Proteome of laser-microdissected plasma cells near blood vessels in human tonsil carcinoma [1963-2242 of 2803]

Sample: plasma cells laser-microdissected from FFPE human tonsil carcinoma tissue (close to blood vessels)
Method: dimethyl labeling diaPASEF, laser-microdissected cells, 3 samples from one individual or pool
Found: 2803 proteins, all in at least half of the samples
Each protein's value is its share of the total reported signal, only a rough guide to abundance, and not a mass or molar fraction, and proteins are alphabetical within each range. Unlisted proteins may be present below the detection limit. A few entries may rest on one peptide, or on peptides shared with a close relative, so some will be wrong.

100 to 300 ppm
gene,accession,protein name
ABCB8,Q9NUT2,Mitochondrial potassium channel ATP-binding subunit
ABCF2,Q9UG63,ATP-binding cassette sub-family F member 2
ABHD10,Q9NUJ1,"Palmitoyl-protein thioesterase ABHD10, mitochondrial"
ABI1,Q8IZP0,Abl interactor 1
ACACA,Q13085,Acetyl-CoA carboxylase 1
ACAD9,Q9H845,"Complex I assembly factor ACAD9, mitochondrial"
ACADSB,P45954,"Short/branched chain specific acyl-CoA dehydrogenase, mitochondrial"
ACOT7,O00154,Cytosolic acyl coenzyme A thioester hydrolase
ACTBL2,Q562R1,Beta-actin-like protein 2
ACTR1A,P61163,Alpha-centractin
ADSL,P30566,Adenylosuccinate lyase
AGPS,O00116,"Alkyldihydroxyacetonephosphate synthase, peroxisomal"
ANAPC1,Q9H1A4,Anaphase-promoting complex subunit 1
AP3D1,O14617,AP-3 complex subunit delta-1
AP3M1,Q9Y2T2,AP-3 complex subunit mu-1
APPL1,Q9UKG1,DCC-interacting protein 13-alpha
ARFGEF2,Q9Y6D5,Brefeldin A-inhibited guanine nucleotide-exchange protein 2
ARHGAP17,Q68EM7,Rho GTPase-activating protein 17
ARHGAP25,P42331,Rho GTPase-activating protein 25
ARHGAP30,Q7Z6I6,Rho GTPase-activating protein 30
ARHGEF6,Q15052,Rho guanine nucleotide exchange factor 6
ARHGEF7,Q14155,Rho guanine nucleotide exchange factor 7
ARMT1,Q9H993,Damage-control phosphatase ARMT1
ARPC2,O15144,Actin-related protein 2/3 complex subunit 2
ATAD1,Q8NBU5,Outer mitochondrial transmembrane helix translocase
BID,P55957,BH3-interacting domain death agonist
BROX,Q5VW32,BRO1 domain-containing protein BROX
C8orf82,Q6P1X6,UPF0598 protein C8orf82
CARHSP1,Q9Y2V2,Calcium-regulated heat-stable protein 1
CASP1,P29466,Caspase-1
CAST,P20810,Calpastatin
CBX1,P83916,Chromobox protein homolog 1
CCDC80,Q76M96,Coiled-coil domain-containing protein 80
CIAO3,Q9H6Q4,Cytosolic iron-sulfur assembly component 3
CLIC2,O15247,Chloride intracellular channel protein 2
CNP,P09543,"2',3'-cyclic-nucleotide 3'-phosphodiesterase"
COG5,Q9UP83,Conserved oligomeric Golgi complex subunit 5
COL10A1,Q03692,Collagen alpha-1(X) chain
COL15A1,P39059,Collagen alpha-1(XV) chain
COMT,P21964,Catechol O-methyltransferase
COPS6,Q7L5N1,COP9 signalosome complex subunit 6
CPSF7,Q8N684,Cleavage and polyadenylation specificity factor subunit 7
CSNK1A1,P48729,Casein kinase I isoform alpha
CTTN,Q14247,Src substrate cortactin
CXXC1,Q9P0U4,CXXC-type zinc finger protein 1
CYFIP2,Q96F07,Cytoplasmic FMR1-interacting protein 2
CYGB,Q8WWM9,Cytoglobin
CYP1B1,Q16678,Cytochrome P450 1B1
DAG1,Q14118,Dystroglycan 1
DCTN1,Q14203,Dynactin subunit 1
DDX39A,O00148,ATP-dependent RNA helicase DDX39A
DDX60,Q8IY21,Probable ATP-dependent RNA helicase DDX60
DIS3,Q9Y2L1,Exosome complex exonuclease RRP44
DNAJB1,P25685,DnaJ homolog subfamily B member 1
DNAJC25,Q9H1X3,DnaJ homolog subfamily C member 25
DOCK2,Q92608,Dedicator of cytokinesis protein 2
DRAP1,Q14919,Dr1-associated corepressor
DSC1,Q08554,Desmocollin-1
DSP,P15924,Desmoplakin
DUSP3,P51452,Dual specificity protein phosphatase 3
DYNC1LI1,Q9Y6G9,Cytoplasmic dynein 1 light intermediate chain 1
EEFSEC,P57772,Selenocysteine-specific elongation factor
EIF3D,O15371,Eukaryotic translation initiation factor 3 subunit D
EMC1,Q8N766,ER membrane protein complex subunit 1
EMC10,Q5UCC4,ER membrane protein complex subunit 10
ERCC2,P18074,General transcription and DNA repair factor IIH helicase subunit XPD
ERGIC3,Q9Y282,Endoplasmic reticulum-Golgi intermediate compartment protein 3
F8A1,P23610,40-kDa huntingtin-associated protein
FAM107B,Q9H098,Protein FAM107B
FAM83H,Q6ZRV2,Protein FAM83H
FASN,P49327,Fatty acid synthase
FBXO22,Q8NEZ5,F-box only protein 22
FDXR,P22570,"NADPH:adrenodoxin oxidoreductase, mitochondrial"
FERMT1,Q9BQL6,Fermitin family homolog 1
FLOT2,Q14254,Flotillin-2
FMR1,Q06787,Fragile X messenger ribonucleoprotein 1
FRMPD1,Q5SYB0,FERM and PDZ domain-containing protein 1
GAR1,Q9NY12,H/ACA ribonucleoprotein complex subunit 1
GATAD2A,Q86YP4,Transcriptional repressor p66-alpha
GBP5,Q96PP8,Guanylate-binding protein 5
GEMIN4,P57678,Gem-associated protein 4
GIMAP1,Q8WWP7,GTPase IMAP family member 1
GNL2,Q13823,Nucleolar GTP-binding protein 2
GOLGB1,Q14789,Golgin subfamily B member 1
GPC1,P35052,Glypican-1
GPX2,P18283,Glutathione peroxidase 2
GTF2B,Q00403,Transcription initiation factor IIB
GTF3C4,Q9UKN8,General transcription factor 3C polypeptide 4
HEXB,P07686,Beta-hexosaminidase subunit beta
HIBADH,P31937,"3-hydroxyisobutyrate dehydrogenase, mitochondrial"
HMGB1,P09429,High mobility group protein B1
HMGCS1,Q01581,"Hydroxymethylglutaryl-CoA synthase, cytoplasmic"
IDE,P14735,Insulin-degrading enzyme
IGBP1,P78318,Immunoglobulin-binding protein 1
IGKV1D-16,P01601,Immunoglobulin kappa variable 1D-16
ILK,Q13418,Scaffold protein ILK
IMPDH1,P20839,Inosine-5'-monophosphate dehydrogenase 1
INIP,Q9NRY2,SOSS complex subunit C
IPO4,Q8TEX9,Importin-4
ITGAM,P11215,Integrin alpha-M
ITGAV,P06756,Integrin alpha-V
IWS1,Q96ST2,Protein IWS1 homolog
KDM1A,O60341,Lysine-specific histone demethylase 1A
KIF13B,Q9NQT8,Kinesin-like protein KIF13B
LAGE3,Q14657,EKC/KEOPS complex subunit LAGE3
LAMA3,Q16787,Laminin subunit alpha-3
LARP1,Q6PKG0,La-related protein 1
LGALS9,O00182,Galectin-9
LIMS1,P48059,LIM and senescent cell antigen-like-containing domain protein 1
LNPEP,Q9UIQ6,Leucyl-cystinyl aminopeptidase
LRP1,Q07954,Prolow-density lipoprotein receptor-related protein 1
LRRC14,Q15048,Leucine-rich repeat-containing protein 14
LTBP2,Q14767,Latent-transforming growth factor beta-binding protein 2
LZTFL1,Q9NQ48,Leucine zipper transcription factor-like protein 1
MAP7,Q14244,Ensconsin
MAPK13,O15264,Mitogen-activated protein kinase 13
MCEE,Q96PE7,"Methylmalonyl-CoA epimerase, mitochondrial"
MED25,Q71SY5,Mediator of RNA polymerase II transcription subunit 25
METTL1,Q9UBP6,tRNA (guanine-N(7)-)-methyltransferase
MMP12,P39900,Macrophage metalloelastase
MMS19,Q96T76,MMS19 nucleotide excision repair protein homolog
MMUT,P22033,"Methylmalonyl-CoA mutase, mitochondrial"
MRI1,Q9BV20,Methylthioribose-1-phosphate isomerase
MRPL19,P49406,Large ribosomal subunit protein bL19m
MRPL37,Q9BZE1,Large ribosomal subunit protein mL37
MRPS25,P82663,Small ribosomal subunit protein mS25
MRPS9,P82933,Small ribosomal subunit protein uS9m
MYBBP1A,Q9BQG0,Myb-binding protein 1A
MYL9,P24844,Myosin regulatory light polypeptide 9
MYO1C,O00159,Unconventional myosin-Ic
MYO1D,O94832,Unconventional myosin-Id
MYO1E,Q12965,Unconventional myosin-Ie
MYO5A,Q9Y4I1,Unconventional myosin-Va
MYOF,Q9NZM1,Myoferlin
NASP,P49321,Nuclear autoantigenic sperm protein
NAT10,Q9H0A0,RNA cytidine acetyltransferase
NCKAP1L,P55160,Nck-associated protein 1-like
NDUFA13,Q9P0J0,NADH dehydrogenase [ubiquinone] 1 alpha subcomplex subunit 13
NELFCD,Q8IXH7,Negative elongation factor C/D
NFKB2,Q00653,Nuclear factor NF-kappa-B p100 subunit
NGLY1,Q96IV0,Peptide-N(4)-(N-acetyl-beta-glucosaminyl)asparagine amidase
NHLRC2,Q8NBF2,NHL repeat-containing protein 2
NIT2,Q9NQR4,Omega-amidase NIT2
NOL11,Q9H8H0,Nucleolar protein 11
NOL6,Q9H6R4,Nucleolar protein 6
NOSIP,Q9Y314,Nitric oxide synthase-interacting protein
NPL,Q9BXD5,N-acetylneuraminate lyase
NUDT16,Q96DE0,U8 snoRNA-decapping enzyme
OPTN,Q96CV9,Optineurin
OXSR1,O95747,Serine/threonine-protein kinase OSR1
PAFAH1B1,P43034,Platelet-activating factor acetylhydrolase IB subunit beta
PAK2,Q13177,Serine/threonine-protein kinase PAK 2
PALLD,Q8WX93,Palladin
PANK4,Q9NVE7,4'-phosphopantetheine phosphatase
PARP4,Q9UKK3,Protein mono-ADP-ribosyltransferase PARP4
PARP9,Q8IXQ6,Protein mono-ADP-ribosyltransferase PARP9
PCNP,Q8WW12,PEST proteolytic signal-containing nuclear protein
PFDN5,Q99471,Prefoldin subunit 5
PFDN6,O15212,Prefoldin subunit 6
PIK3R4,Q99570,Phosphoinositide 3-kinase regulatory subunit 4
PIP4K2A,P48426,Phosphatidylinositol 5-phosphate 4-kinase type-2 alpha
PIR,O00625,Pirin
PLBD2,Q8NHP8,Putative phospholipase B-like 2
PLS1,Q14651,Plastin-1
PLTP,P55058,Phospholipid transfer protein
PNPLA6,Q8IY17,Patatin-like phospholipase domain-containing protein 6
POLR2B,P30876,DNA-directed RNA polymerase II subunit RPB2
POLR2C,P19387,DNA-directed RNA polymerase II subunit RPB3
POLR2G,P62487,DNA-directed RNA polymerase II subunit RPB7
PPIL3,Q9H2H8,Peptidyl-prolyl cis-trans isomerase-like 3
PPP1CB,P62140,Serine/threonine-protein phosphatase PP1-beta catalytic subunit
PPP1R2,P41236,Protein phosphatase inhibitor 2
PPP1R21,Q6ZMI0,Protein phosphatase 1 regulatory subunit 21
PPP4R3A,Q6IN85,Serine/threonine-protein phosphatase 4 regulatory subunit 3A
PRMT5,O14744,Protein arginine N-methyltransferase 5
PRPF4,O43172,U4/U6 small nuclear ribonucleoprotein Prp4
PTK7,Q13308,Inactive tyrosine-protein kinase 7
PTMA,P06454,Prothymosin alpha
PTPN23,Q9H3S7,Tyrosine-protein phosphatase non-receptor type 23
PXN,P49023,Paxillin
QKI,Q96PU8,KH domain-containing RNA-binding protein QKI
QNG1,Q5T6V5,Queuosine 5'-phosphate N-glycosylase/hydrolase
RAB11FIP1,Q6WKZ4,Rab11 family-interacting protein 1
RAB18,Q9NP72,Ras-related protein Rab-18
RAB21,Q9UL25,Ras-related protein Rab-21
RAB34,Q9BZG1,Ras-related protein Rab-34
RAB9A,P51151,Ras-related protein Rab-9A
RABL6,Q3YEC7,Rab-like protein 6
RAC2,P15153,Ras-related C3 botulinum toxin substrate 2
RBM10,P98175,RNA-binding protein 10
RBM12B,Q8IXT5,RNA-binding protein 12B
RBM17,Q96I25,Splicing factor 45
RBM25,P49756,RNA-binding protein 25
RBM27,Q9P2N5,RNA-binding protein 27
RFC1,P35251,Replication factor C subunit 1
RFC5,P40937,Replication factor C subunit 5
RFTN1,Q14699,Raftlin
RIDA,P52758,2-iminobutanoate/2-iminopropanoate deaminase
RING1,Q06587,E3 ubiquitin-protein ligase RING1
RIPK1,Q13546,Receptor-interacting serine/threonine-protein kinase 1
RNASE2,P10153,Non-secretory ribonuclease
RNASEH2A,O75792,Ribonuclease H2 subunit A
RNF20,Q5VTR2,E3 ubiquitin-protein ligase BRE1A
RPL37A,P61513,Large ribosomal subunit protein eL43
RRAS,P10301,Ras-related protein R-Ras
RRM2,P31350,Ribonucleoside-diphosphate reductase subunit M2
RSF1,Q96T23,Remodeling and spacing factor 1
RTF2,Q9BY42,Replication termination factor 2
RTN4,Q9NQC3,Reticulon-4
RUNX1,Q01196,Runt-related transcription factor 1
SBF1,O95248,Myotubularin-related protein 5
SDR39U1,Q9NRG7,Epimerase family protein SDR39U1
SERPINA4,P29622,Kallistatin
SF3B6,Q9Y3B4,Splicing factor 3B subunit 6
SH3BP1,Q9Y3L3,SH3 domain-binding protein 1
SKIC3,Q6PGP7,Superkiller complex protein 3
SKIC8,Q9GZS3,Superkiller complex protein 8
SLC12A9,Q9BXP2,Solute carrier family 12 member 9
SLC25A22,Q9H936,Mitochondrial glutamate carrier 1
SNW1,Q13573,SNW domain-containing protein 1
SNX17,Q15036,Sorting nexin-17
SPTLC1,O15269,Serine palmitoyltransferase 1
ST14,Q9Y5Y6,Suppressor of tumorigenicity 14 protein
STAB1,Q9NY15,Stabilin-1
STAG1,Q8WVM7,Cohesin subunit SA-1
STAG2,Q8N3U4,Cohesin subunit SA-2
STAMBP,O95630,STAM-binding protein
STAT3,P40763,Signal transducer and activator of transcription 3
STRN,O43815,Striatin
STRN3,Q13033,Striatin-3
SYTL1,Q8IYJ3,Synaptotagmin-like protein 1
TBC1D17,Q9HA65,TBC1 domain family member 17
TBCD,Q9BTW9,Tubulin-specific chaperone D
TIMM13,Q9Y5L4,Mitochondrial import inner membrane translocase subunit Tim13
TIMM50,Q3ZCQ8,Mitochondrial import inner membrane translocase subunit TIM50
TJP1,Q07157,Tight junction protein 1
TMEM263,Q8WUH6,Transmembrane protein 263
TMX4,Q9H1E5,Thioredoxin-related transmembrane protein 4
TNFAIP2,Q03169,Tumor necrosis factor alpha-induced protein 2
TNKS1BP1,Q9C0C2,182 kDa tankyrase-1-binding protein
TNPO3,Q9Y5L0,Transportin-3
TRADD,Q15628,Tumor necrosis factor receptor type 1-associated DEATH domain protein
TRAPPC3,O43617,Trafficking protein particle complex subunit 3
TRIM26,Q12899,Tripartite motif-containing protein 26
TRIM56,Q9BRZ2,E3 ubiquitin-protein ligase TRIM56
TUBGCP2,Q9BSJ2,Gamma-tubulin complex component 2
TUT1,Q9H6E5,Speckle targeted PIP5K1A-regulated poly(A) polymerase
UBE2L3,P68036,Ubiquitin-conjugating enzyme E2 L3
UBE3A,Q05086,Ubiquitin-protein ligase E3A
UBR4,Q5T4S7,E3 ubiquitin-protein ligase UBR4
UBTF,P17480,Nucleolar transcription factor 1
UBXN7,O94888,UBX domain-containing protein 7
UNC45A,Q9H3U1,Protein unc-45 homolog A
USP10,Q14694,Ubiquitin carboxyl-terminal hydrolase 10
UTRN,P46939,Utrophin
VPS16,Q9H269,Vacuolar protein sorting-associated protein 16 homolog
VRK1,Q99986,Serine/threonine-protein kinase VRK1
VSNL1,P62760,Visinin-like protein 1
WASHC4,Q2M389,WASH complex subunit 4
WDR3,Q9UNX4,WD repeat-containing protein 3
WDR81,Q562E7,WD repeat-containing protein 81
XPC,Q01831,DNA repair protein complementing XP-C cells
ZC3HAV1,Q7Z2W4,Zinc finger CCCH-type antiviral protein 1
ZCCHC8,Q6NZY4,Zinc finger CCHC domain-containing protein 8
ZNF326,Q5BKZ1,DBIRD complex subunit ZNF326
ZNRF2,Q8NHG8,E3 ubiquitin-protein ligase ZNRF2

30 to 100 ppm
symbol,accession,protein name
ACO1,P21399,Cytoplasmic aconitate hydratase
APPL2,Q8NEU8,DCC-interacting protein 13-beta
ASCC3,Q8N3C0,Activating signal cointegrator 1 complex subunit 3
COPS3,Q9UNS2,COP9 signalosome complex subunit 3
DNM1L,O00429,Dynamin-1-like protein
ISYNA1,Q9NPH2,Inositol-3-phosphate synthase 1
MEPCE,Q7L2J0,7SK snRNA methylphosphate capping enzyme
MESD,Q14696,LRP chaperone MESD
OXR1,Q8N573,Oxidation resistance protein 1
RABGGTA,Q92696,Geranylgeranyl transferase type-2 subunit alpha
SRCAP,Q6ZRS2,Helicase SRCAP
SYNRG,Q9UMZ2,Synergin gamma
UBQLN2,Q9UHD9,Ubiquilin-2
XPNPEP1,Q9NQW7,Xaa-Pro aminopeptidase 1